## POGLUT3 (Protein O-glucosyltransferase 3) in Chlorocebus sabaeus [A0A0D9S2J5]

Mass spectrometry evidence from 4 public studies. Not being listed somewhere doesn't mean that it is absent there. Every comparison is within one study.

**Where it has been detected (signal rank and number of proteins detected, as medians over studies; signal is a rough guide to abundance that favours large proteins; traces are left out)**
Vero E6 cells [no. 1100 of 5100 (2 studies, 1100 to 1200)]
Vero E6 cells (Chlorocebus sabaeus with Severe acute respiratory syndrome coronavirus 2) [no. 1200 of 4300 (3 studies, 980 to 1200)]
COS-7 cells [no. 4400 of 7900 (1 study)]